== rpl21 60S ribosomal protein L21, Xenopus tropicalis ==

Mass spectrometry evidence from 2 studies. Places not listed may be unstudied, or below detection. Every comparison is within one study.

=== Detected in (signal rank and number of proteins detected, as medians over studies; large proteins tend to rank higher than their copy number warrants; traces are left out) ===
toe tip | rank 390 of 2300 (1 study)
back skin | rank 400 of 2100 (1 study)
embryo | rank 480 of 1900 (1 study)
toe tip with claw | rank 690 of 2100 (1 study)

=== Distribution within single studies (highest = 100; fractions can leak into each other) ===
back skin 100, toe tip 94, toe tip with claw 46

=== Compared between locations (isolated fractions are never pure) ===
Xenopus tropicalis | clawed inner toe tips vs back skin | 2.2x lower (n=3)